# PE 24:1_20:4

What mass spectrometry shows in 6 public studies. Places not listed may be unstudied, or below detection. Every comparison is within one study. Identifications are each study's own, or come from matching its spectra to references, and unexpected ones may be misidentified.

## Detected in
- MIA PaCa-2 cells (Homo sapiens) — 2 studies
- ear skin (Mus musculus) — 2 studies
- RCC4 cells (Homo sapiens) — 1 study
- adrenal gland (Mus musculus) — 1 study

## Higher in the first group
- human HCT 116 colon carcinoma cells; outer layer of 3D spheroid vs 2D monolayer: 2.1× (n=4)

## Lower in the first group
- ear skin of 8-10 week old male C57BL/6J mice; Fads2 knockout vs wild type: 2.8× (n=3)
- human MiaPaCa2 pancreatic cancer cells; gemcitabine-resistant vs control: 1.6× (n=3)